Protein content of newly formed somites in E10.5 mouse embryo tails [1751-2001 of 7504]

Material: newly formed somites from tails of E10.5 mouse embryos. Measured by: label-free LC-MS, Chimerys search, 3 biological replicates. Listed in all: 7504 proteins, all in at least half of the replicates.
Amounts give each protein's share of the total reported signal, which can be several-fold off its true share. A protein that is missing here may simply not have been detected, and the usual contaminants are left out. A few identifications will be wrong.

1751. Msi2 [Q920Q6]	70 ppm
1752. Pak1ip1 [Q9DCE5]	69 ppm
1753. Gigyf2 [G3UYG6]	69 ppm
1754. Scaf8 [Q6DID3]	69 ppm
1755. Cebpz [A0A0R4J046]	69 ppm
1756. Senp3 [Q9EP97]	69 ppm
1757. Rfc1 [G3UWX1]	69 ppm
1758. Golga5 [Q9QYE6]	69 ppm
1759. Gpc3 [Q3TX35]	69 ppm
1760. Nop53 [Q8BK35]	69 ppm
1761. Nif3l1 [Q9EQ80]	69 ppm
1762. Setdb1 [D3YYC3]	69 ppm
1763. Hbb-bs [A8DUK4]	69 ppm
1764. Eif1 [P48024]	69 ppm
1765. Chek1 [O35280]	69 ppm
1766. Mnat1 [P51949]	69 ppm
1767. Mccc1 [Q99MR8]	69 ppm
1768. Rheb [Q921J2]	69 ppm
1769. Tm9sf2 [Q3TWB8]	69 ppm
1770. Pdia5 [Q921X9]	69 ppm
1771. Dhrs1 [Q99L04]	69 ppm
1772. Clasp2 [Q08EB6]	69 ppm
1773. Tubb3 [Q9ERD7]	68 ppm
1774. Cdc123 [Q8CII2]	68 ppm
1775. Sec11a [D3YTS1]	68 ppm
1776. Heatr3 [Q8BQM4]	68 ppm
1777. Zfp638 [A0A0N4SV80]	68 ppm
1778. Morf4l1 [Q569V4]	68 ppm
1779. Dnajb1 [Q9QYJ3]	68 ppm
1780. Bms1 [Q6PGF5]	68 ppm
1781. Fmr1 [E9QAT0]	68 ppm
1782. Flnc [Q8VHX6]	68 ppm
1783. Nol11 [Q8BJW5]	68 ppm
1784. Aamp [J3QN89]	68 ppm
1785. Usp24 [E9PV45]	68 ppm
1786. Gnai3 [Q9DC51]	68 ppm
1787. Kpna1 [Q60960]	68 ppm
1788. Ampd2 [Q9DBT5]	68 ppm
1789. Bcap31 [Q3U9U5]	68 ppm
1790. Aldoart2 [A6ZI47]	68 ppm
1791. Tmed2 [Q9R0Q3]	68 ppm
1792. Ror2 [Q3TZP9]	68 ppm
1793. Sh3glb1 [Q9JK48]	68 ppm
1794. Cisd1 [Q91WS0]	67 ppm
1795. Ak3 [Q9WTP7]	67 ppm
1796. Plk1 [Q3TPZ2]	67 ppm
1797. Ptcd3 [Q14C51]	67 ppm
1798. Akt1 [P31750]	67 ppm
1799. Sacs [E9QNY8]	67 ppm
1800. Utp6 [Q8VCY6]	67 ppm
1801. Colgalt1 [Q8K297]	67 ppm
1802. Surf4 [Q64310]	67 ppm
1803. Rif1 [J7I1C3]	67 ppm
1804. Prmt3 [Q922H1]	67 ppm
1805. Timm8a1 [Q9WVA2]	67 ppm
1806. Ssbp1 [Q8R2K3]	67 ppm
1807. Ap2s1 [P62743]	67 ppm
1808. Utp14a [Q640M1]	67 ppm
1809. Rpl14-ps1 [Q569Z0]	67 ppm
1810. Uap1l1 [Q8BVK3]	66 ppm
1811. Fam50a [Q9WV03]	66 ppm
1812. Ilkap [Q8R0F6]	66 ppm
1813. Ttc27 [Q8CD92]	66 ppm
1814. Apool [Q78IK4]	66 ppm
1815. Nup62 [Q3TFE2]	66 ppm
1816. Mtr [A6H5Y3]	66 ppm
1817. Nip7 [Q9CXK8]	66 ppm
1818. Aldh9a1 [A7VL18]	66 ppm
1819. Smad3 [Q8BUN5]	66 ppm
1820. IntS13 [Q8QZV7]	66 ppm
1821. Zcchc3 [Q8BPK2]	66 ppm
1822. Tango2 [P54797]	66 ppm
1823. Mex3a [G3UYU0]	66 ppm
1824. Snrpc [Q569X3]	66 ppm
1825. Snx27 [Q3UHD6]	66 ppm
1826. Nup88 [Q8CEC0]	66 ppm
1827. Eogt [Q8BYW9]	66 ppm
1828. Nploc4 [P60670]	66 ppm
1829. Ctsd [Q8C243]	66 ppm
1830. Eef1e1 [Q9D1M4]	66 ppm
1831. Strn3 [Q9ERG2]	65 ppm
1832. Diaph1 [Q5DTQ4]	65 ppm
1833. Rpl7l1 [Q9D8M4]	65 ppm
1834. Pdcd4 [Q61823]	65 ppm
1835. Atp1b3 [P97370]	65 ppm
1836. Zbed5 [B2RPU8]	65 ppm
1837. Sms [P97355]	65 ppm
1838. Cdc42bpb [B2RQQ7]	65 ppm
1839. Nemf [Q8CCP0]	65 ppm
1840. Nudt16l1 [Q8VHN8]	65 ppm
1841. Prpf38a [B2RTE3]	65 ppm
1842. Topbp1 [Q6ZQF0]	65 ppm
1843. Rab6a [P35279]	65 ppm
1844. Eed [Q921E6]	65 ppm
1845. Ncor1 [Q5RIM6]	65 ppm
1846. Tiprl [Q8BH58]	65 ppm
1847. Grsf1 [Q8C5Q4]	65 ppm
1848. Pdlim4 [P70271]	65 ppm
1849. Ube2c [Q9D1C1]	65 ppm
1850. Vps26a [P40336]	64 ppm
1851. Sbds [P70122]	64 ppm
1852. Pdk3 [Q4FJR4]	64 ppm
1853. Rap1a [C5H0E9]	64 ppm
1854. Ddah1 [Q9CWS0]	64 ppm
1855. Rbm6 [S4R1W5]	64 ppm
1856. Grwd1 [Q810D6]	64 ppm
1857. Top3b [Q9Z321]	64 ppm
1858. Zwint [Q9CQU5]	64 ppm
1859. Dock1 [Q8BUR4]	64 ppm
1860. Mpst [Q99J99]	64 ppm
1861. Pdxdc1 [A0A0R4J034]	64 ppm
1862. Vrk1 [Q80X41]	64 ppm
1863. Hbb-b2 [P02089]	64 ppm
1864. Efl1 [Q8C0D5]	64 ppm
1865. Wrnip1 [Q91XU0]	64 ppm
1866. Stt3b [A0A0R4J0D3]	64 ppm
1867. Ccdc25 [Q78PG9]	64 ppm
1868. Asl [Q3UUH0]	64 ppm
1869. Fam136a [Q9CR98]	64 ppm
1870. Anapc2 [Q6ZPR8]	64 ppm
1871. Mrpl39 [Q9JKF7]	63 ppm
1872. Clns1a [Q923F1]	63 ppm
1873. Ppp4r2 [A0A0R4J0U2]	63 ppm
1874. Krt7 [Q9DCV7]	63 ppm
1875. Robo2 [Q19AB3]	63 ppm
1876. Ankhd1 [E9PUR0]	63 ppm
1877. Ddx47 [Q4VBG1]	63 ppm
1878. Nid1 [P10493]	63 ppm
1879. Uqcrq [Q9CQ69]	63 ppm
1880. Polr2h [Q923G2]	63 ppm
1881. Gls [D3Z7P3]	63 ppm
1882. Tnks1bp1 [B9EKJ7]	63 ppm
1883. Nae1 [Q3UK27]	63 ppm
1884. Gtf3c3 [Q3TMP1]	63 ppm
1885. Emilin1 [Q3U254]	63 ppm
1886. Ubxn1 [Q922Y1]	63 ppm
1887. Pals2 [B9EHZ5]	63 ppm
1888. Zmym5 [Q3U2E2]	63 ppm
1889. Sf3b5 [Q923D4]	63 ppm
1890. Limch1 [D3YU22]	63 ppm
1891. Pcmt1 [E0CYV0]	63 ppm
1892. Paf1 [Q8K2T8]	63 ppm
1893. Cxadr [P97792]	63 ppm
1894. Elp4 [Q9ER73]	62 ppm
1895. Mest [D3Z383]	62 ppm
1896. Rsu1 [Q01730]	62 ppm
1897. Pgp [Q8CHP8]	62 ppm
1898. Mrps27 [Q8BK72]	62 ppm
1899. Osgep [Q8BWU5]	62 ppm
1900. Polr2c [P97760]	62 ppm
1901. Lsm3 [P62311]	62 ppm
1902. Pfkm [P47857]	62 ppm
1903. Tm9sf4 [Q8BH24]	62 ppm
1904. Klhl9 [Q6ZPT1]	62 ppm
1905. Pcca [Q3UGC8]	62 ppm
1906. Dnajc10 [Q9DC23]	62 ppm
1907. Gpc4 [P51655]	62 ppm
1908. Slirp [Q14AR0]	62 ppm
1909. Ogdhl [B2RXT3]	62 ppm
1910. Dock11 [A2AF47]	62 ppm
1911. Sec13 [Q9D1M0]	61 ppm
1912. Ap3m1 [Q9JKC8]	61 ppm
1913. Cpox [P36552]	61 ppm
1914. Lrpap1 [Q6ZY49]	61 ppm
1915. Gna11 [Q3UPA1]	61 ppm
1916. Vta1 [Q9CR26]	61 ppm
1917. Pdcd6 [P12815]	61 ppm
1918. Pin1 [Q3UTI7]	61 ppm
1919. Dnaaf5 [B9EJR8]	61 ppm
1920. Plod1 [Q9R0E2]	61 ppm
1921. Utp18 [Q3U3Q3]	61 ppm
1922. Swap70 [Q6A028]	61 ppm
1923. Acot1 [Q99L15]	61 ppm
1924. Cadm1 [E9PYN1]	61 ppm
1925. Sumo2 [P61957]	61 ppm
1926. Pfdn1 [Q9CQF7]	61 ppm
1927. Ythdf2 [Q91YT7]	61 ppm
1928. Rabgap1 [A2AWA9]	61 ppm
1929. Sbno1 [B2RRI2]	61 ppm
1930. Pwp2 [Q8BU03]	60 ppm
1931. Rbpj [P31266]	60 ppm
1932. Dync1li2 [Q6PDL0]	60 ppm
1933. Crebbp [F8VPR5]	60 ppm
1934. Ppp1r10 [Q80W00]	60 ppm
1935. Acy1 [A0A0R4J050]	60 ppm
1936. Usp39 [Q3TIX9]	60 ppm
1937. Dcaf7 [P61963]	60 ppm
1938. Gtf2e2 [Q9D902]	60 ppm
1939. Tsg101 [Q61187]	60 ppm
1940. Ints5 [Q8CHT3]	60 ppm
1941. Ist1 [Q9CX00]	60 ppm
1942. Vti1b [Q91XH6]	60 ppm
1943. Wnt5a [P22725]	60 ppm
1944. Hmgn5 [Q9JL35]	60 ppm
1945. Aspscr1 [Q8VBT9]	60 ppm
1946. Rpf2 [Q9JJ80]	60 ppm
1947. Gtf3c2 [D3Z7I0]	60 ppm
1948. Yars2 [Q8BYL4]	60 ppm
1949. Naa35 [Q6PHQ8]	60 ppm
1950. Mapkapk2 [Q3U2P8]	60 ppm
1951. Spag7 [Q7TNE3]	60 ppm
1952. Irf2bp1 [Q8R3Y8]	60 ppm
1953. Tmed9 [Q3TFU8]	60 ppm
1954. Dlg1 [H7BWY4]	60 ppm
1955. Srpra [Q9DBG7]	60 ppm
1956. Psmd9 [Q9CR00]	59 ppm
1957. Htra1 [Q9R118]	59 ppm
1958. Vps26b [Q8C0E2]	59 ppm
1959. Herc4 [Q6PAV2]	59 ppm
1960. Golga3 [E9QP99]	59 ppm
1961. Fads1 [Q920L1]	59 ppm
1962. Rock2 [F8VPK5]	59 ppm
1963. Ndufa6 [Q9CQZ5]	59 ppm
1964. Ints9 [A0A0R4J0J5]	59 ppm
1965. Poldip2 [Q91VA6]	59 ppm
1966. Mia3 [Q8BI84]	59 ppm
1967. Decr1 [Q9CQ62]	59 ppm
1968. RO60 [O08848]	59 ppm
1969. Ppp1r13b [Q62415]	59 ppm
1970. Fads2 [Q9Z0R9]	59 ppm
1971. Pus10 [Q9D3U0]	59 ppm
1972. Hk1 [P17710]	59 ppm
1973. Tlk2 [O55047]	59 ppm
1974. Lhpp [Q9D7I5]	59 ppm
1975. Nme1 [P15532]	59 ppm
1976. Thoc5 [A0A0R4J0J6]	59 ppm
1977. Ints11 [Q9CWS4]	59 ppm
1978. Hdgfl2 [Q3UMU9]	58 ppm
1979. Myl12a [Q6ZWQ9]	58 ppm
1980. Farp1 [F8VPU2]	58 ppm
1981. Igbp1 [Q61249]	58 ppm
1982. Isoc1 [Q91V64]	58 ppm
1983. Ezh2 [Q571L5]	58 ppm
1984. Wnk1 [P83741]	58 ppm
1985. Tsfm [A0A1S6GWJ9]	58 ppm
1986. Cwc22 [Q8C5N3]	58 ppm
1987. Sacm1l [Q9EP69]	58 ppm
1988. Ergic1 [Q69ZP5]	58 ppm
1989. Scaf11 [E9PZM7]	58 ppm
1990. Nol9 [Q3TZX8]	58 ppm
1991. Tacc3 [Q9JJ11]	58 ppm
1992. Zpr1 [Q62384]	58 ppm
1993. Purb [O35295]	58 ppm
1994. Cops7a [Q9CZ04]	58 ppm
1995. Dcaf8 [Q8N7N5]	58 ppm
1996. Zc3h11a [Q6NZF1]	58 ppm
1997. Smc5 [Q8CG46]	58 ppm
1998. Snx3 [Q78ZM0]	58 ppm
1999. Surf6 [Q3V1X4]	58 ppm
2000. Prim1 [P20664]	58 ppm
2001. Fbxo30 [Q8BJL1]	58 ppm